## 1-Methylgalactose

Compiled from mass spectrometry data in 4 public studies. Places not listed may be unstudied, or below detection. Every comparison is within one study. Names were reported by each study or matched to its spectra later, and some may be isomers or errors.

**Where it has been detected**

- inflorescence (Arabidopsis thaliana) — 1 study
- leaf (Arabidopsis thaliana) — 1 study
- root (Arabidopsis thaliana) — 1 study
- breast milk (Homo sapiens) — 1 study
- blood plasma (Homo sapiens) — 1 study
- pupa (Megachile rotundata) — 1 study

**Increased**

- red-eye pupae vs prepupae [whole pupae of the alfalfa leafcutting bee Megachile rotundata]: 13x (n=20)

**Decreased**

- melanized pupae vs red-eye pupae [whole pupae of the alfalfa leafcutting bee Megachile rotundata]: 1.6x (n=20)